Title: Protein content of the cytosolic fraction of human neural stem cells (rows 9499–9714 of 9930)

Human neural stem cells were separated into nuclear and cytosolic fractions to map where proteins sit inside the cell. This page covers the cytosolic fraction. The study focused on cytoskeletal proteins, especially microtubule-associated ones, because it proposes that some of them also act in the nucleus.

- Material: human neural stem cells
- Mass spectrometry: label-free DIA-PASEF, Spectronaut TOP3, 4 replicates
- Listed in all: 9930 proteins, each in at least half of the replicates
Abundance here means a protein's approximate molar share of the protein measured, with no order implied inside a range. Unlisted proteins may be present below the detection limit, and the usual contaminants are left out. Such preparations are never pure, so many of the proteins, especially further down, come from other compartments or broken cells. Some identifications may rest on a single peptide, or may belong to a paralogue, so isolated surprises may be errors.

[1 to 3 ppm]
symbol	accession	protein_name	usual_location
ADAM11	O75078	Disintegrin and metalloproteinase domain-containing protein 11	presynaptic cell membrane and perikaryon
ADAMTS1	Q9UHI8	A disintegrin and metalloproteinase with thrombospondin motifs 1	secreted and extracellular space
ADCY7	P51828	Adenylate cyclase type 7	membrane
ADCY9	O60503	Adenylate cyclase type 9	cell membrane
AHI1	Q8N157	Jouberin	cytoplasm and cytoskeleton
AMIGO3	Q86WK7	Amphoterin-induced protein 3	membrane
AMN1	Q8IY45	Protein AMN1 homolog	
ANKRD12	Q6UB98	Ankyrin repeat domain-containing protein 12	nucleus
APC2	O95996	Adenomatous polyposis coli protein 2	cytoplasm and cytoskeleton
ARHGAP6	O43182	Rho GTPase-activating protein 6	cytoplasm
ARHGDIB	P52566	Rho GDP-dissociation inhibitor 2	cytoplasm and cytosol
ATF7IP2	Q5U623	Activating transcription factor 7-interacting protein 2	nucleus
ATP23	Q9Y6H3	Mitochondrial inner membrane protease ATP23 homolog	
BNIP3	Q12983	BCL2/adenovirus E1B 19 kDa protein-interacting protein 3	mitochondrion
BORCS8	Q96FH0	BLOC-1-related complex subunit 8	lysosome
BRD10	Q5HYC2	Uncharacterized bromodomain-containing protein 10	nucleus
BRPF3	Q9ULD4	Bromodomain and PHD finger-containing protein 3	nucleus
BRSK1	Q8TDC3	Serine/threonine-protein kinase BRSK1	cytoplasm and nucleus
CARD10	Q9BWT7	Caspase recruitment domain-containing protein 10	cytoplasm
CCDC13	Q8IYE1	Coiled-coil domain-containing protein 13	cytoplasm and cytoskeleton
CCHCR1	Q8TD31	Coiled-coil alpha-helical rod protein 1	cytoplasm and nucleus
CDC14A	Q9UNH5	Dual specificity protein phosphatase CDC14A	nucleus and cytoplasm
CHMP4C	Q96CF2	Charged multivesicular body protein 4c	cytoplasm and cytosol
CLCN4	P51793	H(+)/Cl(-) exchange transporter 4	early endosome membrane and late endosome membrane
COL12A1	Q99715	Collagen alpha-1(XII) chain	secreted and extracellular space
COL3A1	P02461	Collagen alpha-1(III) chain	secreted and extracellular space
COX10	Q12887	Protoheme IX farnesyltransferase, mitochondrial	mitochondrion
CRNN	Q9UBG3	Cornulin	cytoplasm
CXXC5	Q7LFL8	CXXC-type zinc finger protein 5	nucleus and cytoplasm
CYP4B1	P13584	Cytochrome P450 4B1	endoplasmic reticulum and microsome membrane
DCAF4	Q8WV16	DDB1- and CUL4-associated factor 4	
DCBLD1	Q8N8Z6	Discoidin, CUB and LCCL domain-containing protein 1	membrane
DCLRE1B	Q9H816	5' exonuclease Apollo	chromosome and telomere
DCLRE1C	Q96SD1	Protein artemis	nucleus
DCUN1D2	Q6PH85	DCN1-like protein 2	cytoplasm and nucleus
DDX60	Q8IY21	Probable ATP-dependent RNA helicase DDX60	cytoplasm
DENND6B	Q8NEG7	Protein DENND6B	recycling endosome and cytoplasm
DIO3	P55073	Thyroxine 5-deiodinase	cell membrane and endosome membrane
DLL3	Q9NYJ7	Delta-like protein 3	membrane
DMRT3	Q9NQL9	Doublesex- and mab-3-related transcription factor 3	nucleus
DMRTA1	Q5VZB9	Doublesex- and mab-3-related transcription factor A1	nucleus
DNAJC12	Q9UKB3	DnaJ homolog subfamily C member 12	cytoplasm
DPP10	Q8N608	Inactive dipeptidyl peptidase 10	cell membrane
DVL1	O14640	Segment polarity protein dishevelled homolog DVL-1	cell membrane and cytoplasm
ECEL1	O95672	Endothelin-converting enzyme-like 1	membrane
ECM1	Q16610	Extracellular matrix protein 1	secreted and extracellular space
EDEM2	Q9BV94	ER degradation-enhancing alpha-mannosidase-like protein 2	endoplasmic reticulum
ELAPOR1	Q6UXG2	Endosome/lysosome-associated apoptosis and autophagy regulator 1	cell membrane and late endosome membrane
ELF1	P32519	ETS-related transcription factor Elf-1	nucleus
EML6	Q6ZMW3	Echinoderm microtubule-associated protein-like 6	cytoplasm and cytoskeleton
EMX2	Q04743	Homeobox protein EMX2	nucleus and cell projection
ENTREP1	Q15884	Endosomal transmembrane epsin interactor 1	early endosome membrane and late endosome membrane
EPCAM	P16422	Epithelial cell adhesion molecule	lateral cell membrane and cell junction
EPN3	Q9H201	Epsin-3	cytoplasm and perinuclear region
ETAA1	Q9NY74	Ewing's tumor-associated antigen 1	nucleus
FAM216A	Q8WUB2	Protein FAM216A	
FBLN2	P98095	Fibulin-2	secreted and extracellular space
FBXO46	Q6PJ61	F-box only protein 46	
FBXW7	Q969H0	F-box/WD repeat-containing protein 7	nucleus and nucleoplasm
FEZF1	A0PJY2	Fez family zinc finger protein 1	nucleus
FOXN3	O00409	Forkhead box protein N3	nucleus
FSBP	O95073	Fibrinogen silencer-binding protein	nucleus
FXYD1	O00168	Phospholemman	cell membrane and sarcolemma
GFRA1	P56159	GDNF family receptor alpha-1	cell membrane and Golgi
GUCY1A1	Q02108	Guanylate cyclase soluble subunit alpha-1	cytoplasm
HCFC2	Q9Y5Z7	Host cell factor 2	cytoplasm and nucleus
HDX	Q7Z353	Highly divergent homeobox	nucleus
HIVEP1	P15822	Zinc finger protein 40	nucleus and cytoplasm
HLA-E	P13747	HLA class I histocompatibility antigen, alpha chain E	cell membrane and Golgi
HRC	P23327	Sarcoplasmic reticulum histidine-rich calcium-binding protein	sarcoplasmic reticulum lumen
ICOSLG	O75144	ICOS ligand	cell membrane
IGFBP4	P22692	Insulin-like growth factor-binding protein 4	secreted
IGSF22	Q8N9C0	Immunoglobulin superfamily member 22	
IGSF9B	Q9UPX0	Protein turtle homolog B	postsynaptic cell membrane and postsynaptic density
INIP	Q9NRY2	SOSS complex subunit C	nucleus
INO80D	Q53TQ3	INO80 complex subunit D	nucleus
IPPK	Q9H8X2	Inositol-pentakisphosphate 2-kinase	cytoplasm and nucleus
JADE1	Q6IE81	Protein Jade-1	nucleus and chromosome
KDM4D	Q6B0I6	Lysine-specific demethylase 4D	nucleus
KDM6B	O15054	Lysine-specific demethylase 6B	nucleus
KLHL2	O95198	Kelch-like protein 2	cytoplasm and cytoskeleton
LCOR	Q96JN0	Ligand-dependent corepressor	nucleus
LMO7	Q8WWI1	LIM domain only protein 7	
LMX1A	Q8TE12	LIM homeobox transcription factor 1-alpha	nucleus
LRIG3	Q6UXM1	Leucine-rich repeats and immunoglobulin-like domains protein 3	cell membrane and cytoplasmic vesicle membrane
MAPK8IP1	Q9UQF2	C-Jun-amino-terminal kinase-interacting protein 1	cytoplasm and perinuclear region
MDM4	O15151	Protein Mdm4	nucleus
MEGF9	Q9H1U4	Multiple epidermal growth factor-like domains protein 9	membrane
MFSD14B	Q5SR56	Hippocampus abundant transcript-like protein 1	membrane
MLH3	Q9UHC1	DNA mismatch repair protein Mlh3	nucleus
MPPED2	Q15777	Metallophosphoesterase MPPED2	
MTMR8	Q96EF0	Phosphatidylinositol-3,5-bisphosphate 3-phosphatase MTMR8	nucleus
MYH2	Q9UKX2	Myosin-2	cytoplasm and myofibril
MYL12A	P19105	Myosin regulatory light chain 12A	
MZF1	P28698	Myeloid zinc finger 1	nucleus
NCR3LG1	Q68D85	Natural cytotoxicity triggering receptor 3 ligand 1	cell membrane
NKAIN1	Q4KMZ8	Sodium/potassium-transporting ATPase subunit beta-1-interacting protein 1	cell membrane
NR2E1	Q9Y466	Nuclear receptor subfamily 2 group E member 1	nucleus
NRGN	Q92686	Neurogranin	
NRXN2	Q9P2S2	Neurexin-2	presynaptic cell membrane
OGFOD2	Q6N063	2-oxoglutarate and iron-dependent oxygenase domain-containing protein 2	
OLFM3	Q96PB7	Noelin-3	secreted and synapse
OPHN1	O60890	Oligophrenin-1	postsynapse and presynapse
ORMDL2	Q53FV1	ORM1-like protein 2	endoplasmic reticulum
P2RX3	P56373	P2X purinoceptor 3	cell membrane
PAG1	Q9NWQ8	Phosphoprotein associated with glycosphingolipid-enriched microdomains 1	cell membrane
PAMR1	Q6UXH9	Inactive serine protease PAMR1	secreted
PAQR7	Q86WK9	Membrane progestin receptor alpha	cell membrane
PAQR9	Q6ZVX9	Membrane progestin receptor epsilon	cell membrane
PARM1	Q6UWI2	Prostate androgen-regulated mucin-like protein 1	cell membrane and Golgi
PDE4A	P27815	3',5'-cyclic-AMP phosphodiesterase 4A	cytoplasm and perinuclear region
PHIP	Q8WWQ0	PH-interacting protein	nucleus
PIK3AP1	Q6ZUJ8	Phosphoinositide 3-kinase adapter protein 1	cytoplasm and cell membrane
PKHD1	P08F94	Fibrocystin	cell membrane and cytoplasm
POTEKP	Q9BYX7	Putative beta-actin-like protein 3	cytoplasm and cytoskeleton
PPP1R15B	Q5SWA1	Protein phosphatase 1 regulatory subunit 15B	
PPP2R5B	Q15173	Serine/threonine-protein phosphatase 2A 56 kDa regulatory subunit beta isoform	cytoplasm
PRDM5	Q9NQX1	PR domain zinc finger protein 5	nucleus
PRRX2	Q99811	Paired mesoderm homeobox protein 2	nucleus
PRSS8	Q16651	Prostasin	cell membrane and secreted
PTGS1	P23219	Prostaglandin G/H synthase 1	microsome membrane and endoplasmic reticulum
PURG	Q9UJV8	Purine-rich element-binding protein gamma	nucleus
PYCARD	Q9ULZ3	Apoptosis-associated speck-like protein containing a CARD	cytoplasm and inflammasome
RAB11FIP4	Q86YS3	Rab11 family-interacting protein 4	endosome and cytoplasm
RAB27B	O00194	Ras-related protein Rab-27B	membrane and late endosome
RARA	P10276	Retinoic acid receptor alpha	nucleus and cytoplasm
RIN3	Q8TB24	Ras and Rab interactor 3	cytoplasm and cytoplasmic vesicle
RLBP1	P12271	Retinaldehyde-binding protein 1	cytoplasm
RNF157	Q96PX1	E3 ubiquitin ligase RNF157	cytoplasm
RNF166	Q96A37	E3 ubiquitin-protein ligase RNF166	cytoplasm
RNLS	Q5VYX0	Renalase	secreted
RPS6KA5	O75582	Ribosomal protein S6 kinase alpha-5	nucleus and cytoplasm
S100A8	P05109	Protein S100-A8	secreted and cytoplasm
SALL3	Q9BXA9	Sal-like protein 3	nucleus
SEMA6D	Q8NFY4	Semaphorin-6D	cell membrane and cytoplasm
SERPINB10	P48595	Serpin B10	nucleus and cytoplasm
SHISAL2B	A6NKW6	Protein shisa-like-2B	membrane
SLC16A14	Q7RTX9	Monocarboxylate transporter 14	cell membrane
SLC29A4	Q7RTT9	Equilibrative nucleoside transporter 4	cell membrane and apical cell membrane
SLFN13	Q68D06	Schlafen family member 13	cytoplasm
SMIM11	P58511	Small integral membrane protein 11	membrane
SNCAIP	Q9Y6H5	Synphilin-1	cytoplasm
SPIN2B	Q9BPZ2	Spindlin-2B	nucleus
SPTBN4	Q9H254	Spectrin beta chain, non-erythrocytic 4	cytoplasm and cytoskeleton
SPTLC3	Q9NUV7	Serine palmitoyltransferase 3	endoplasmic reticulum
SS18L1	O75177	Calcium-responsive transactivator	nucleus and chromosome
SSPOP	A2VEC9	SCO-spondin	secreted and extracellular space
STOX1	Q6ZVD7	Storkhead-box protein 1	cytoplasm and nucleus
SYN1	P17600	Synapsin-1	synapse and Golgi
TAF9B	Q9HBM6	Transcription initiation factor TFIID subunit 9B	nucleus
TBC1D30	Q9Y2I9	TBC1 domain family member 30	cell membrane
TCEAL3	Q969E4	Transcription elongation factor A protein-like 3	nucleus
TCF7L2	Q9NQB0	Transcription factor 7-like 2	nucleus and pml body
TEAD4	Q15561	Transcriptional enhancer factor TEF-3	nucleus
TENM2	Q9NT68	Teneurin-2	cell membrane and presynaptic cell membrane
TET1	Q8NFU7	Methylcytosine dioxygenase TET1	nucleus and chromosome
TET2	Q6N021	Methylcytosine dioxygenase TET2	nucleus and chromosome
TIGD4	Q8IY51	Tigger transposable element-derived protein 4	nucleus
TIGD5	Q53EQ6	Tigger transposable element-derived protein 5	nucleus
TIMM10	P62072	Mitochondrial import inner membrane translocase subunit Tim10	mitochondrion
TIMP1	P01033	Metalloproteinase inhibitor 1	secreted
TM2D2	Q9BX73	TM2 domain-containing protein 2	membrane
TMC7	Q7Z402	Transmembrane channel-like protein 7	membrane
TMEM121B	Q9BXQ6	Transmembrane protein 121B	
TMEM134	Q9H6X4	Transmembrane protein 134	membrane and cytoplasm
TMEM62	Q0P6H9	Transmembrane protein 62	membrane
TNFAIP3	P21580	Tumor necrosis factor alpha-induced protein 3	cytoplasm and nucleus
TNFRSF1A	P19438	Tumor necrosis factor receptor superfamily member 1A	cell membrane and Golgi
TOP1MT	Q969P6	DNA topoisomerase I, mitochondrial	mitochondrion
TRAF1	Q13077	TNF receptor-associated factor 1	
USP51	Q70EK9	Ubiquitin carboxyl-terminal hydrolase 51	chromosome
VAV3	Q9UKW4	Guanine nucleotide exchange factor VAV3	
VAX1	Q5SQQ9	Ventral anterior homeobox 1	nucleus
VPS9D1	Q9Y2B5	VPS9 domain-containing protein 1	
WSCD1	Q658N2	Sialate:O-sulfotransferase 1	Golgi
WWC1	Q8IX03	Protein KIBRA	cytoplasm and perinuclear region
XKR6	Q5GH73	XK-related protein 6	cell membrane
ZBTB8A	Q96BR9	Zinc finger and BTB domain-containing protein 8A	nucleus
ZC3H12A	Q5D1E8	Endoribonuclease ZC3H12A	nucleus and cytoplasm
ZC3H12C	Q9C0D7	Probable ribonuclease ZC3H12C	
ZDHHC8	Q9ULC8	Palmitoyltransferase ZDHHC8	Golgi and mitochondrion
ZFTA	C9JLR9	Zinc finger translocation-associated protein	
ZFY	P08048	Zinc finger Y-chromosomal protein	nucleus
ZIC5	Q96T25	Zinc finger protein ZIC 5	nucleus
ZKSCAN3	Q9BRR0	Zinc finger protein with KRAB and SCAN domains 3	nucleus and cytoplasm
ZNF107	Q9UII5	Zinc finger protein 107	nucleus
ZNF133	P52736	Zinc finger protein 133	nucleus
ZNF134	P52741	Zinc finger protein 134	nucleus
ZNF177	Q13360	Zinc finger protein 177	nucleus
ZNF205	O95201	Transcriptional repressor RHIT	nucleus
ZNF213	O14771	Zinc finger protein 213	nucleus
ZNF286A	Q9HBT8	Zinc finger protein 286A	nucleus
ZNF398	Q8TD17	Zinc finger protein 398	nucleus
ZNF407	Q9C0G0	Zinc finger protein 407	nucleus
ZNF41	P51814	Zinc finger protein 41	nucleus
ZNF431	Q8TF32	Zinc finger protein 431	nucleus
ZNF443	Q9Y2A4	Zinc finger protein 443	nucleus
ZNF548	Q8NEK5	Zinc finger protein 548	nucleus
ZNF555	Q8NEP9	Zinc finger protein 555	nucleus
ZNF566	Q969W8	Zinc finger protein 566	nucleus
ZNF584	Q8IVC4	Zinc finger protein 584	nucleus
ZNF605	Q86T29	Zinc finger protein 605	nucleus
ZNF615	Q8N8J6	Zinc finger protein 615	nucleus
ZNF675	Q8TD23	Zinc finger protein 675	nucleus
ZNF682	O95780	Zinc finger protein 682	nucleus
ZNF70	Q9UC06	Zinc finger protein 70	nucleus
ZNF710	Q8N1W2	Zinc finger protein 710	nucleus
ZNF728	P0DKX0	Zinc finger protein 728	
ZNF766	Q5HY98	Zinc finger protein 766	nucleus
ZNF780A	O75290	Zinc finger protein 780A	nucleus
ZNF808	Q8N4W9	Zinc finger protein 808	nucleus
ZNF816	Q0VGE8	Zinc finger protein 816	nucleus
ZNF835	Q9Y2P0	Zinc finger protein 835	nucleus
ZNF84	P51523	Zinc finger protein 84	nucleus
ZNF845	Q96IR2	Zinc finger protein 845	nucleus
ZSCAN9	O15535	Zinc finger and SCAN domain-containing protein 9	nucleus